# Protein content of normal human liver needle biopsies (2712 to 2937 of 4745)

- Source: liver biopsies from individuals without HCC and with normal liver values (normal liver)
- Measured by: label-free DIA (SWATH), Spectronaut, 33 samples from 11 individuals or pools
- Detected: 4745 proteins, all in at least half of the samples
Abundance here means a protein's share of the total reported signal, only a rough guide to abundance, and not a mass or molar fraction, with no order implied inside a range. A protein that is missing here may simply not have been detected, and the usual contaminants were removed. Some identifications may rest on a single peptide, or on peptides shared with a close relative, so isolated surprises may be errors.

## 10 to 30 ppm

- ABCB7
- ABCB8
- ABHD6
- ABRAXAS2
- ACACA
- ACAD10
- ACBD3
- ADAM10
- ADD1
- ADD3
- AFM
- AGPAT3
- AIP
- AKT3
- ALCAM
- ALG2
- ANK1
- ANKRD35
- ARID2
- ARMC1
- AS3MT
- ASB9
- ATAD3B
- ATG3
- ATP6V0D2
- AZU1
- BAG6
- BCHE
- BCS1L
- BTF3L4
- C18orf32
- C1QB
- CAD
- CAPRIN1
- CARM1
- CBX3
- CCAR1
- CCDC186
- CCDC90B
- CFHR2
- CFHR3
- CFI
- CGN
- CHCHD10
- CHD8
- CHMP4A
- CHMP6
- CLPB
- CLUH
- CNN2
- COL4A1
- COLGALT1
- COMMD3
- COPS2
- CSDE1
- CSNK2A1
- CTSS
- CUL3
- CYBB
- DCLK1
- DCTD
- DCTN3
- DDHD1
- DMAC2L
- DOCK8
- DPP9
- DTX3L
- DUSP23
- DUT
- EGFR
- EIF2A
- EIF2AK2
- EIF4A3
- EIF4G2
- EIF5B
- ELMOD2
- EMC2
- ENTPD8
- EPB42
- ESYT2
- EXOC2
- FABP5
- FAM107B
- FAM136A
- FAM98B
- FERMT3
- FGL1
- FOLR2
- FOXRED1
- FXR2
- GALNS
- GAR1
- GLUD2
- GMDS
- GNA11
- GNPDA1
- GPR89A/GPR89B
- GTF2H1
- HBG1
- HLA-C
- HMGN5
- HSCB
- HSD3B7
- HSPH1
- IFT27
- IGKV2-24
- IGLV4-69
- INF2
- IPO4
- IRGQ
- ITSN1
- IYD
- KCNJ16
- KIAA1217
- KIF13B
- KPNA1
- KPNA6
- LAMTOR5
- LDAH
- LGALS9
- LIMS1
- LRG1
- LRRC45
- LRRFIP2
- MAGOHB
- MAGT1
- MAN2C1
- MAPRE1
- MBNL1
- MCRS1
- ME2
- MECP2
- METAP1
- MICALL1
- MRPL21
- MRPL39
- MYG1
- MYO19
- NARS2
- NCALD
- NOLC1
- NUDT16
- NUMBL
- NUP93
- OGFR
- OVCA2
- PAWR
- PCBD2
- PDE12
- PF4V1
- PFAS
- PFDN6
- PGLYRP2
- PGPEP1
- PHF5A
- PIP4K2A
- PLIN2
- PLS1
- PLXNB2
- PML
- POFUT1
- PPIG
- PPOX
- PRKAR1B
- PTAR1
- PTPN11
- PTRH2
- PTTG1IP
- PUS7
- PYCARD
- RBBP4
- RBMXL1
- RELA
- RFTN1
- RFXANK
- RO60
- RPA3
- RPRD1A
- S100A16
- SAE1
- SARS2
- SCO2
- SEC11C
- SERPINH1
- SF3B4
- SFT2D2
- SH3BP5
- SIAE
- SIPA1L1
- SLC22A9
- SLC3A2
- SLIT1
- SMC3
- SNAP23
- SNAPIN
- SNRNP200
- SPTB
- SRSF10
- SRSF9
- STIM1
- STMN2
- STUB1
- STX12
- SUMO1
- SURF1
- SYNGR2
- TBL2
- TCEA1
- TH
- TIMM22
- TMEM192
- TMX2
- UQCC1
- VAV2
- VKORC1L1
- VPS26B
- WBP11
- WDFY1
- WDR81
- XPO1
- XPO7
- YES1
- YKT6
- ZC3H15
- ZFYVE19
- ZNF658